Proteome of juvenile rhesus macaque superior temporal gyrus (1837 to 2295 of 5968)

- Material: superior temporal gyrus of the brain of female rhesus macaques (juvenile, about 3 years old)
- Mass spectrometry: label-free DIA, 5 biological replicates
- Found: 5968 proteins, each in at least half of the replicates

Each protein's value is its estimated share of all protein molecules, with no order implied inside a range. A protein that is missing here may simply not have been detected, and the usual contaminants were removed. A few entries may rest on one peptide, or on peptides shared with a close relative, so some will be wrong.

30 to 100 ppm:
- A0A1D5Q2L0
- A0A1D5Q3G2
- A0A1D5Q4F9
- A0A1D5Q4R0
- A0A1D5Q5D5
- A0A1D5Q699
- A0A1D5Q808
- A0A1D5Q8T7
- A0A1D5QD51
- A0A1D5QFL2
- A0A1D5QFW7
- A0A1D5QHE4
- A0A1D5QNV5
- A0A1D5QQR3
- A0A1D5QQW6
- A0A1D5QTZ3
- A0A1D5R3Z1
- A0A1D5R436
- A0A1D5R9A4
- A0A1D5R9F9
- A0A1D5RA55
- A0A1D5RB13
- A0A1D5REF1
- AJM1 – Apical junction component 1 homolog [F7AJL4]
- ANKMY2 – Ankyrin repeat and MYND domain-containing protein 2 [F7HQQ1]
- ANXA1 – Annexin [F7D2H1]
- ATP9A – Phospholipid-transporting ATPase [H9F9T8]
- BANF1 – Barrier-to-autointegration factor [F6T830]
- CACNB1 – Voltage-dependent L-type calcium channel subunit beta-1 [F7A9P7]
- CAMSAP3 – Calmodulin-regulated spectrin-associated protein 3 isoform 2 [I2CXE6]
- CAPN2 – Calpain-2 catalytic subunit [H9EQA5]
- CARHSP1 – Calcium-regulated heat-stable protein 1 [F7F6H6]
- CDC42BPB – Serine/threonine-protein kinase MRCK beta [H9EPJ0]
- CDKL5 – Cyclin dependent kinase like 5 [A0A1D5QHX9]
- CHGA – Chromogranin-A [F6RAA1]
- CMBL – Carboxymethylenebutenolidase homolog [F7GKB9]
- CRACDL – CRACD like [A0A1D5Q703]
- CRYL1 – L-gulonate 3-dehydrogenase [F6S471]
- CUL1 – Cullin-1 [H9G0U2]
- DHRS1 – Dehydrogenase/reductase SDR family member 1 [F6TF03]
- DLGAP4 – DLG associated protein 4 [F7GF82]
- DYNLT3 – Dynein light chain Tctex-type 3 [F6X6W3]
- EGK_00474 – RRM domain-containing protein [G7MI10]
- EGK_04130 – Thioredoxin reductase 1, cytoplasmic [G7N5B1]
- EGK_08824 – Phosphoinositide phospholipase C [G7NJ45]
- EGK_10517 – Cytochrome c oxidase subunit 7A1, mitochondrial [G7NMT6]
- EGK_10871 – U1 small nuclear ribonucleoprotein 70 kDa [G7NLM4]
- EGK_10960 – Ig-like domain-containing protein [G7NME5]
- EGK_12517 – Serine/threonine-protein phosphatase CPPED1 [G7NPP1]
- EGK_14307 – Protein disulfide-isomerase [G7MN87]
- EGK_14912 – Tubulin-specific chaperone C [G7MPC3]
- EGK_14986 – Methylmalonyl-CoA mutase, mitochondrial [G7MPJ0]
- EGK_15245 – Nesprin-1 [G7MQ38]
- EGK_15656 – Large ribosomal subunit protein uL6 [G7MSR9]
- EGK_16822 – HIT domain-containing protein [G7MTX7]
- EIF2S1 – Eukaryotic translation initiation factor 2 subunit 1 [F7EFD7]
- EIF2S3 – protein-synthesizing GTPase [F7DQV0]
- EPHA4 – receptor protein-tyrosine kinase [G7N911]
- EPN3 – Epsin 3 [F7H9Q1]
- F6QN17
- F6QXH9
- F6T360
- F6W0F3 – Large ribosomal subunit protein eL34
- F6ZGX8
- F7D0N2
- F7ESV5
- F7F4P7
- F7FEL4
- F7FVD5
- F7GX08
- FGA – Fibrinogen alpha chain [P68110]
- FGF12 – Fibroblast growth factor [G7MK95]
- FKBP3 – peptidylprolyl isomerase [F7G0S7]
- FUBP1 – Far upstream element-binding protein 1 [A0A1D5QJC0]
- G3BP2 – Ras GTPase-activating protein-binding protein 2 [G7MT20]
- GGA3 – Golgi associated, gamma adaptin ear containing, ARF binding protein 3 [A0A1D5R6S9]
- GK – glycerol kinase [A0A1D5QW52]
- GRIPAP1 – GRIP1 associated protein 1 [G7NR85]
- GRM5 – Metabotropic glutamate receptor 5 [F6SR09]
- GSS – Glutathione synthetase [F7EMC7]
- H9FSK7
- H9H2V9 – Ig-like domain-containing protein
- HABP2 – Factor VII-activating protease [F7DAC5]
- HAPLN2 – Hyaluronan and proteoglycan link protein 2 [F7FY38]
- HINT2 – Histidine triad nucleotide binding protein 2 [F7GRL0]
- HP1BP3 – Heterochromatin protein 1-binding protein 3 [F7FSW1]
- HSPA1A – Heat shock 70 kDa protein 1A/1B [H9F6A4]
- ISCU – Iron-sulfur cluster assembly enzyme ISCU [A0A1D5RCM1]
- KARS – Lysine--tRNA ligase [F6TVH1]
- KCNJ10 – ATP-sensitive inward rectifier potassium channel 10 [F6V197]
- KCNMA1 – Calcium-activated potassium channel subunit alpha-1 [F7EYI1]
- KCNQ2 – Potassium voltage-gated channel subfamily Q member 2 [F7ASD7]
- KLC4 – Kinesin light chain [F7G101]
- LGI3 – Leucine-rich repeat LGI family member 3 [F7HAC9]
- LIMCH1 – LIM and calponin homology domains-containing protein 1 isoform a [I2CTG1]
- LLGL1 – Lethal(2) giant larvae protein homolog 1 [H9ERX0]
- LMO7 – LIM domain only protein 7 isoform 2 [H9FUD1]
- LOC696134 – Uncharacterized protein [A0A1D5QRZ8]
- LOC706634 – glutathione transferase [F7A219]
- LOC706710 – Large ribosomal subunit protein mL62 [G7NGN4]
- LTA4H – Leukotriene A(4) hydrolase [I0FLC3]
- ME1 – Malic enzyme [G7MPT7]
- MIEN1 – Migration and invasion enhancer 1 [F7D6V1]
- MTCL1 – Microtubule crosslinking factor 1 [A0A1D5QIC8]
- MTSS1L – MTSS1-like protein [H9G1T6]
- MVD – Diphosphomevalonate decarboxylase [F7D4H8]
- ND1 – NADH-ubiquinone oxidoreductase chain 1 [A0A088CFX2]
- NDRG1 – N-myc downstream regulated 1 [F6SHZ8]
- NDUFAF4 – NADH dehydrogenase [ubiquinone] 1 alpha subcomplex assembly factor 4 [F6ZAR5]
- NTRK2 – Tyrosine-protein kinase receptor [F7DGW1]
- NUDT21 – Cleavage and polyadenylation specificity factor subunit 5 [G7NPC1]
- OGA – Protein O-GlcNAcase [A0A1D5Q244]
- OXSR1 – Serine/threonine-protein kinase OSR1 [A0A1D5R0F4]
- PALM2AKAP2 – PALM2 and AKAP2 fusion [F7C0F7]
- PICALM – Phosphatidylinositol-binding clathrin assembly protein [F7B1V4]
- PNMA1 – PNMA family member 1 [F7CEG4]
- POLR3A – DNA-directed RNA polymerase subunit [G7N235]
- PPP1R1B – Protein phosphatase 1 regulatory subunit 1B [F7CTZ0]
- PRKAR1A – cAMP-dependent protein kinase type I-alpha regulatory subunit [F6WM87]
- PRKCE – Protein kinase C epsilon type [F7BIC2]
- PRPF19 – Pre-mRNA-processing factor 19 [G7ND29]
- PTGFRN – Prostaglandin F2 receptor negative regulator [F7CQ58]
- RAB12 – Ras-related protein Rab-12 [I0FPU8]
- RABIF – Guanine nucleotide exchange factor MSS4 [F6TLX9]
- RAPGEF4 – Rap guanine nucleotide exchange factor 4 [F7H9Y9]
- REEP2 – Receptor expression-enhancing protein [H9FVE8]
- RELCH – RAB11-binding protein RELCH [F6WEJ9]
- RRAS2 – RAS related 2 [A0A1D5QAR1]
- SACM1L – Phosphatidylinositol-3-phosphatase SAC1 [F7CVR8]
- SDF4 – 45 kDa calcium-binding protein [H9FVA4]
- SEC23B – Protein transport protein SEC23 [G7N322]
- SLC24A2 – Solute carrier family 24 member 2 [F7BL02]
- SLC9A6 – Sodium/hydrogen exchanger [H9F805]
- SLK – non-specific serine/threonine protein kinase [F6PXX8]
- SND1 – Staphylococcal nuclease domain-containing protein [G7MMA3]
- SNRPB – Small nuclear ribonucleoprotein-associated protein [A0A1D5Q2L1]
- SNX4 – Sorting nexin-4 [F6TZZ6]
- SPAG9 – C-Jun-amino-terminal kinase-interacting protein 4 [H9FCH9]
- SPR – Sepiapterin reductase [F6YUE9]
- TIPRL – TIP41-like protein [H9ENJ3]
- TOMM5 – Mitochondrial import receptor subunit TOM5 homolog isoform 1 [F7F1V8]
- TST – Sulfurtransferase [F7ENR1]
- TTC7B – Tetratricopeptide repeat protein 7B [F6YUK1]
- UBE2Z – Ubiquitin-conjugating enzyme E2 Z [H9F923]
- VPS51 – Vacuolar protein sorting-associated protein 51 homolog [A0A1D5R4J3]
- WBP2 – WW domain binding protein 2 [A0A1D5Q3C3]
- WIPF2 – WAS/WASL-interacting protein family member 2 [G7NI88]
- ZADH2 – 15-oxoprostaglandin 13-reductase [H9EWL2]
- ZC2HC1A – Zinc finger C2HC domain-containing protein 1A [A0A1D5QH41]
- ZYX – Zyxin [H9ZDD0]

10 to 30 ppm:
- A0A1D5Q0D8
- A0A1D5Q1T0
- A0A1D5Q2I1
- A0A1D5Q656
- A0A1D5Q6B6 – Large ribosomal subunit protein eL24
- A0A1D5Q7X4
- A0A1D5Q8Z6
- A0A1D5Q933
- A0A1D5QED4
- A0A1D5QEU0
- A0A1D5QFG0
- A0A1D5QG24
- A0A1D5QKU8
- A0A1D5QKX0
- A0A1D5QNT4
- A0A1D5QPG0
- A0A1D5QQM1
- A0A1D5QUQ5
- A0A1D5QX89
- A0A1D5R2G8
- A0A1D5R768
- A0A1D5R787
- A0A1D5R901
- A0A1D5R995
- A0A1D5R9W7
- A0A1D5RA64
- A0A1D5RC91
- A0A1D5RJA5
- A0A1D5RK85
- A0A3B0ISZ0
- AASDHPPT – L-aminoadipate-semialdehyde dehydrogenase-phosphopantetheinyl transferase [F7GS66]
- ABCE1 – ATP-binding cassette sub-family E member 1 [F7GPG0]
- ABHD16A – Phosphatidylserine lipase ABHD16A [F6QWX1]
- ACAN – Aggrecan core protein [F6ZXF7]
- ACSBG1 – Long-chain-fatty-acid--CoA ligase ACSBG1 [F7H718]
- ACSS1 – Acetyl-coenzyme A synthetase [H9G0U1]
- ACTR10 – Actin-related protein 10 [H9FX46]
- ACY1 – Aminoacylase-1 [H9EWL7]
- ADAP1 – ArfGAP with dual PH domains 1 [F7HLF3]
- ADO – 2-aminoethanethiol dioxygenase [F7FC21]
- ADSL – Adenylosuccinate lyase [H9F8L9]
- AGPAT1 – 1-acyl-sn-glycerol-3-phosphate acyltransferase [F7HF22]
- AGRN – Agrin [H9FU64]
- ANP32B – Acidic leucine-rich nuclear phosphoprotein 32 family member [A0A1D5Q4B1]
- AP3S1 – AP-3 complex subunit sigma-1 [F6QF98]
- APEH – Acylamino-acid-releasing enzyme [F7G744]
- APLP1 – Amyloid beta like protein 1 [A0A1D5QZV9]
- ARHGAP26 – Rho GTPase-activating protein 26 [F6VDT1]
- ARHGAP40 – Rho GTPase activating protein 40 [F7HKM4]
- ARMC6 – Armadillo repeat-containing protein 6 [A0A1D5RDA9]
- ARPIN – Arpin [A0A1D5RGH7]
- ASAP1 – ArfGAP with SH3 domain, ankyrin repeat and PH domain 1 [A0A1D5Q4B3]
- ATXN2L – Ataxin 2 like [F7FFI7]
- BCAS1 – Brain enriched myelin associated protein 1 [A0A1D5Q6D0]
- BCAT1 – Branched-chain-amino-acid aminotransferase [A0A1D5Q6Y3]
- BCLAF1 – BCL2 associated transcription factor 1 [H9G2F9]
- BCR – Breakpoint cluster region protein isoform 1 [H9F8K9]
- BOLA1 – BolA-like protein 1 [F7FGU2]
- BTF3L4 – Transcription factor BTF3 [G7MH02]
- C19orf10 – UPF0556 protein C19orf10 [G7NMH7]
- C1H1orf146 – BTB/POZ domain-containing protein 8 [F7EVT9]
- C1H1orf198 – Chromosome 1 C1orf198 homolog [F6TLD1]
- C7orf44 – Cytochrome c oxidase assembly factor 1 homolog [H9FX09]
- CAPRIN1 – Caprin-1 isoform 2 [H9ELV0]
- CAT – Catalase [G7NDL6]
- CC2D1A – Coiled-coil and C2 domain-containing protein 1A [F7HU03]
- CDC42EP4 – CDC42 effector protein 4 [F7F354]
- CEP104 – Centrosomal protein of 104 kDa [F6U796]
- CEP41 – Centrosomal protein of 41 kDa [F6YTX6]
- CEPT1 – Choline/ethanolaminephosphotransferase 1 [F7HL54]
- CES1 – Carboxylic ester hydrolase [H9FNW6]
- CHCHD7 – Coiled-coil-helix-coiled-coil-helix domain-containing protein 7 [A0A1D5QID8]
- CHDH – Choline dehydrogenase [F6SIV5]
- CHP1 – Calcineurin like EF-hand protein 1 [A0A1D5R6I4]
- CIAO1 – Probable cytosolic iron-sulfur protein assembly protein CIAO1 [F6SGP0]
- CKM – Creatine kinase M-type [F6ZLQ5]
- CNKSR2 – Connector enhancer of kinase suppressor of Ras 2 [F6QK80]
- COASY – Bifunctional coenzyme A synthase [F6YL76]
- COL16A1 – Collagen alpha-1(XVI) chain [F7FE47]
- COPS5 – COP9 signalosome complex subunit 5 [F7H142]
- COQ6 – Ubiquinone biosynthesis monooxygenase COQ6, mitochondrial [A0A1D5Q325]
- CPSF7 – Cleavage and polyadenylation specificity factor subunit 7 [A0A1D5QDE6]
- CRELD1 – protein disulfide-isomerase [F7GW64]
- CRYZ – Quinone oxidoreductase [H9FQ79]
- CSNK1E – non-specific serine/threonine protein kinase [F6R2T7]
- CSNK2A2 – Casein kinase II subunit alpha [H9ENR6]
- CYB5A – Cytochrome b5 [A0A1D5Q2B7]
- CYP46A1 – Cholesterol 24-hydroxylase [I2CYF7]
- DBT – Dihydrolipoamide acetyltransferase component of pyruvate dehydrogenase complex [A0A1D5R7T4]
- DCUN1D1 – DCN1-like protein [A0A1D5R3Q5]
- DDAH2 – DDAH family member 2, ADMA-independent [F6SMQ4]
- DHX15 – ATP-dependent RNA helicase DHX15 [F6YQX3]
- DIP2B – Disco interacting B [G7N6Z1]
- DIP2C – Disco-interacting protein 2 homolog C [H9FRJ5]
- DMAC2L – ATP synthase subunit s, mitochondrial [A0A1D5R4H8]
- DNAJC19 – Mitochondrial import inner membrane translocase subunit TIM14 [F7H8X3]
- DOCK3 – Dedicator of cytokinesis protein 3 [H9FQU0]
- EEA1 – Early endosome antigen 1 [A0A1D5RFK5]
- EGK_00434 – Sodium/hydrogen exchanger [G7MHX9]
- EGK_00864 – Hyaluronan/mRNA-binding protein domain-containing protein [G7MHJ1]
- EGK_01867 – Laminin subunit gamma-1 [G7MF40]
- EGK_01965 – BAT2 N-terminal domain-containing protein [G7MFB9]
- EGK_04526 – PDZ GRASP-type domain-containing protein [G7N8A5]
- EGK_04544 – Peptidyl-prolyl cis-trans isomerase [G7N8C0]
- EGK_05978 – Cornichon-like protein [G7NC67]
- EGK_06487 – Eukaryotic translation initiation factor 4 gamma 2 [G7NDX2]
- EGK_07364 – Stomatin [G7NG13]
- EGK_07387 – Tenascin [G7NG34]
- EGK_09713 – Asparagine--tRNA ligase, cytoplasmic [G7NKS1]
- EGK_10043 – small monomeric GTPase [G7NNA4]
- EGK_11856 – Methylcrotonoyl-CoA carboxylase subunit alpha, mitochondrial [G7MJ71]
- EGK_12054 – Coatomer subunit beta' [G7MJN0]
- EGK_12449 – DnaJ homolog subfamily A member 3, mitochondrial [G7NPI8]
- EGK_12957 – Peptidase S1 domain-containing protein [G7NQN4]
- EGK_14674 – Small ribosomal subunit protein mS40 [G7MRF5]
- EGK_16177 – Fibrinogen gamma chain [F6UYY8]
- EGK_17662 – Potassium/sodium hyperpolarization-activated cyclic nucleotide-gated channel 4 [G7MY57]
- EGK_18609 – Uridine diphosphate glucose pyrophosphatase NUDT14 [F6RM61]
- EGK_18995 – Armadillo repeat-containing protein 1 [G7MZG3]
- EGK_20314 – SH3 domain-containing kinase-binding protein 1 [G7NSC9]
- EGK_21465 – Large ribosomal subunit protein eL33 [G8F175]
- EIF3A – Eukaryotic translation initiation factor 3 subunit A [F7EKN1]
- EIF3D – Eukaryotic translation initiation factor 3 subunit D [A0A1D5Q459]
- EMC1 – ER membrane protein complex subunit 1 [F7HK17]
- ENDOD1 – Endonuclease domain containing 1 [F7AJA1]
- EPHB1 – Ephrin type-B receptor 1 [A0A1D5QF63]
- ERGIC1 – Endoplasmic reticulum-Golgi intermediate compartment protein [F6V773]
- F6SHW5
- F6T4U1
- F6W1J6
- F6W8T6
- F6WB73
- F6WMF8
- F6XX70
- F6XY31
- F7CDQ0
- F7CKN8
- F7CNH3
- F7D7L3 – Ig-like domain-containing protein
- F7DE36
- F7DKI5
- F7G4X3
- F7GTZ5
- F7GVL8
- F7GWY2
- F7H6A0
- F7HI13
- F7HJF7
- FAHD1 – Oxaloacetate tautomerase FAHD1, mitochondrial [H9ESY3]
- FAM171B – KIAA1946 [H9FQP0]
- FARP1 – FERM, ARHGEF and pleckstrin domain-containing protein 1 [G7NJI7]
- FUCA1 – Tissue alpha-L-fucosidase [F6Z3H3]
- G6PD – Glucose-6-phosphate 1-dehydrogenase [H9ESN5]
- GABRG2 – Gamma-aminobutyric acid receptor subunit gamma-2 [F7A3C2]
- GCLC – Glutamate--cysteine ligase [F7EZ43]
- GET4 – Golgi to ER traffic protein 4 homolog [H9FVN4]
- GFM1 – Elongation factor G, mitochondrial [F6UJH2]
- GFUS – GDP-L-fucose synthase [F7FLX2]
- GMPR2 – GMP reductase [F7FUX6]
- GPATCH8 – G-patch domain containing 8 [F7E7J7]
- GRPEL1 – GrpE protein homolog [F6PNE3]
- GSTM4 – Glutathione S-transferase [A0A023JCG3]
- GSTT1 – glutathione transferase [A0A023JCR6]
- GYG1 – glycogenin glucosyltransferase [A0A1D5RA91]
- H9ET67
- H9FQY5
- HDGF – Heparin binding growth factor [H9EWD6]
- HDGFL3 – HDGF like 3 [H9FV36]
- HSDL1 – Inactive hydroxysteroid dehydrogenase-like protein 1 [G7NPE7]
- I0FPP2
- I2CXF0
- IAH1 – Isoamyl acetate-hydrolyzing esterase 1 homolog [F7EV90]
- INPP4A – Inositol polyphosphate-4-phosphatase type I A [F6W807]
- JAM2 – Junctional adhesion molecule B [H9EQL7]
- KATNB1 – Katanin p80 WD40 repeat-containing subunit B1 [G7NPV4]
- KHDRBS3 – KH RNA binding domain containing, signal transduction associated 3 [H9FNW1]
- KIAA0930 – KIAA0930 [A0A1D5QAU6]
- KIF3A – Kinesin-like protein [F7BR30]
- KIF3B – Kinesin-like protein [F6S877]
- KYAT3 – Kynurenine--oxoglutarate transaminase 3 [F6UIB5]
- LCMT1 – Leucine carboxyl methyltransferase 1 [F6RCY5]
- LOC715687 – Phosphoserine phosphatase [A0A1D5Q3B0]
- LOC717946 – U8 snoRNA-decapping enzyme [F6RQ47]
- LYSMD1 – LysM and putative peptidoglycan-binding domain-containing protein 1 [F7AZF7]
- LYSMD2 – LysM and putative peptidoglycan-binding domain-containing protein 2 [H9FSH5]
- MAP1S – Microtubule-associated protein 1S [F7GCT2]
- MAP2K2 – Dual specificity mitogen-activated protein kinase kinase 2 [F7BMT0]
- MCU – Calcium uniporter protein [A0A1D5QDI3]
- ME2 – Malic enzyme [A0A1D5Q5Y2]
- MECP2 – Methyl-CpG-binding protein 2 [F7GKH5]
- MGST2 – Microsomal glutathione S-transferase 2 [F6RJ20]
- MOCS2 – Molybdopterin synthase sulfur carrier subunit [F7HSD9]
- MPP1 – 55 kDa erythrocyte membrane protein [F6W130]
- MRPL45 – Large ribosomal subunit protein mL45 [H9EXN4]
- MTDH – Metadherin [A0A1D5QDU1]
- MTFR1L – Mitochondrial fission regulator [F7BDG9]
- MTX3 – Metaxin [G7MUV1]
- NDUFA1 – NADH dehydrogenase [ubiquinone] 1 alpha subcomplex subunit 1 [F6TJA3]
- NEO1 – Neogenin [F7ADF9]
- NGEF – Ephexin-1 [A0A1D5R9A9]
- NID1 – Nidogen-1 [F7DF16]
- NIF3L1 – NIF3-like protein 1 [F7B590]
- NPLOC4 – Nuclear protein localization protein 4 homolog [A0A1D5R7R2]
- NT5C – 5'(3')-deoxyribonucleotidase, cytosolic type [F7C8U4]
- NTRK3 – Neurotrophic receptor tyrosine kinase 3 [F7D0E6]
- NUDT4 – diphosphoinositol-polyphosphate diphosphatase [H9EU90]
- NUP133 – Nucleoporin 133 [F6SAY2]
- OSBP – Oxysterol-binding protein [H9Z9F5]
- OSGEP – N(6)-L-threonylcarbamoyladenine synthase [F7FCR0]
- PAICS – Bifunctional phosphoribosylaminoimidazole carboxylase/phosphoribosylaminoimidazole succinocarboxamide synthetase [F7GPV6]
- PCCA – Propionyl-CoA carboxylase alpha chain, mitochondrial [A0A1D5Q3G9]
- PCDH9 – Protocadherin 9 [F6WDU0]
- PDK2 – Protein-serine/threonine kinase [G7NHF8]
- PEX14 – Peroxisomal membrane protein PEX14 [F7FS99]
- PFDN4 – Prefoldin subunit 4 [A0A1D5RGY0]
- PGAP1 – GPI inositol-deacylase [H9EWD8]
- PHPT1 – 14 kDa phosphohistidine phosphatase [H9ER03]
- PIP4K2B – 1-phosphatidylinositol-5-phosphate 4-kinase [F7EFB3]
- PIP4K2C – Phosphatidylinositol 5-phosphate 4-kinase type-2 gamma [F6R9Q5]
- PITPNB – Phosphatidylinositol transfer protein beta isoform [F7G7C4]
- PITPNM1 – Membrane-associated phosphatidylinositol transfer protein 1 isoform a [F7H788]
- PLCD1 – Phosphoinositide phospholipase C [F6SRP9]
- PMM2 – Phosphomannomutase [A0A1D5QBK6]
- PNKD – Probable thioesterase PNKD [F6UP48]
- PNMAL2 – PNMA-like protein 2 [I2CXE0]
- PPM1E – Protein phosphatase 1E [H9F790]
- PPP1R9A – Neurabin-1 [F7HLC5]
- PREPL – Prolyl endopeptidase [F6ZSA4]
- PRR36 – Proline rich 36 [F7AVI8]
- PRTFDC1 – Hypoxanthine phosphoribosyltransferase [F6YAY4]
- PRUNE2 – Protein prune homolog 2 [A0A1D5QMC1]
- PSMB3 – Proteasome subunit beta [F7EIY0]
- PSMD12 – 26S proteasome non-ATPase regulatory subunit 12 [F6UPJ2]
- PSMF1 – Proteasome inhibitor PI31 subunit [G7N2Q4]
- PTPN23 – Tyrosine-protein phosphatase non-receptor type 23 [H9FSM4]
- PTPRA – Receptor-type tyrosine-protein phosphatase alpha [F6TLA3]
- Q8WMG6 – Neuroligin 2
- RAB39B – RAB39B, member RAS onco family [F6WUS9]
- RABEP1 – Rab GTPase-binding effector protein 1 [A0A1D5R8Y3]
- RAC3 – small monomeric GTPase [H9EQ53]
- RAPGEF2 – Rap guanine nucleotide exchange factor 2 [G7MS85]
- RARS1 – Arginine--tRNA ligase, cytoplasmic [F7ED88]
- REEP1 – Receptor expression-enhancing protein [H9FYM2]
- RELL2 – RELT like 2 [F6V688]
- RGN – Regucalcin [F7CQV0]
- RHOC – Rho-related GTP-binding protein RhoC [H9FMN7]
- RHOG – Rho-related GTP-binding protein RhoG [F6ZFI9]
- RIMBP2 – RIMS-binding protein 2 [F7FBQ7]
- RIMS3 – Regulating synaptic membrane exocytosis 3 [F6VN04]
- RLBP1 – Retinaldehyde-binding protein 1 [F7BIL0]
- RNASE1 – pancreatic ribonuclease [G8F203]
- RPL14 – Large ribosomal subunit protein eL14 [I2CUA4]
- RPL32 – Ribosomal protein L32 [F7B979]
- RPN2 – Dolichyl-diphosphooligosaccharide--protein glycosyltransferase subunit 2 [F6R0I5]
- S100A13 – Protein S100-A13 [G7MDR8]
- SCG3 – Secretogranin-3 [F7HMQ6]
- SEPHS1 – Selenide, water dikinase 1 [H9Z6J2]
- SERPINB1 – Leukocyte elastase inhibitor [A0A1D5RIS2]
- SERPINB9 – Serpin B9 [F7HA35]
- SF3B1 – Splicing factor 3B subunit 1 [G7N8K3]
- SLC22A23 – Solute carrier family 22 member 23 [A0A1D5Q4K7]
- SLC2A13 – Proton myo-inositol cotransporter [F6T0L4]
- SLC38A3 – Sodium-coupled neutral amino acid transporter 3 [F6R9U7]
- SLC7A11 – Cystine/glutamate transporter [F6WP35]
- SMAP2 – Small ArfGAP2 [G7MGA8]
- SMS – Spermine synthase [H9FYS7]
- SNX2 – Sorting nexin-2 [F7CPF6]
- SNX5 – Sorting nexin [F7AE06]
- SNX6 – Sorting nexin [F7FEN7]
- SRC – Tyrosine-protein kinase [F7FWN4]
- SSB – La ribonucleoprotein [H9FYW7]
- SSR1 – Translocon-associated protein subunit alpha [F6UGF5]
- STRN – Striatin [F6YB73]
- STRN3 – Striatin-3 [F7C5N3]
- STX6 – Syntaxin 6 [A0A1D5QLN2]
- STXBP6 – Syntaxin-binding protein 6 [F6QBX6]
- SURF4 – Surfeit locus protein 4 [F6Z001]
- SWAP70 – Switch-associated protein 70 [F7HJZ8]
- TANC2 – Tetratricopeptide repeat, ankyrin repeat and coiled-coil containing 2 [A0A1D5R659]
- TBC1D10B – TBC1 domain family member 10B [F7EIA1]
- TBC1D13 – TBC1 domain family member 13 [F7FG25]
- TCEAL6 – Transcription elongation factor A like 6 [F6V1R2]
- THOP1 – Thimet oligopeptidase [H9FZ26]
- THRAP3 – Thyroid hormone receptor associated protein 3 [F7GNF6]
- TIAL1 – Nucleolysin TIAR [H9EMX2]
- TLN1 – Talin 1 [A0A1D5REJ7]
- TMEM121B – Transmembrane protein 121B [F6Z8D2]
- TMPO – Thymopoietin [A0A1D5Q2B0]
- TMX3 – Protein disulfide-isomerase TMX3 [A0A1D5QES2]
- TNIK – non-specific serine/threonine protein kinase [F6XGR9]
- TOMM22 – Mitochondrial import receptor subunit TOM22 homolog [F6YG80]
- TP53RK – non-specific serine/threonine protein kinase [G7N4L7]
- TRAPPC3 – Trafficking protein particle complex subunit [A0A1D5Q8B3]
- TRIM28 – Transcription intermediary factor 1-beta [F7G9W9]
- TRIM9 – E3 ubiquitin-protein ligase TRIM9 [H9FPI9]
- TRRAP – Transformation/transcription domain associated protein [A0A1D5QYK9]
- TSG101 – Tumor susceptibility 101 [F7GPU5]
- TWF1 – Twinfilin-1 [A0A1D5QYB1]
- U2AF2 – Splicing factor U2AF subunit [H9ELZ9]
- UBL5 – Ubiquitin-like protein 5 [H9YVU4]
- UBR4 – Ubiquitin protein ligase E3 component n-recognin 4 [F7H1W6]
- UCHL5 – ubiquitinyl hydrolase 1 [F7AQA8]
- UFD1 – Ubiquitin recognition factor in ER associated degradation 1 [F6SHL7]
- UROD – Uroporphyrinogen decarboxylase [G7MGP2]
- USP11 – ubiquitinyl hydrolase 1 [F6TXQ2]
- WDR44 – WD repeat-containing protein 44 [F7D2J0]
- WDR48 – WD repeat-containing protein 48 [F6TZN2]
- YJEFN3 – YjeF N-terminal domain-containing protein 3 [H9ERZ4]
- ZNF428 – Zinc finger protein 428 [F6Q7R5]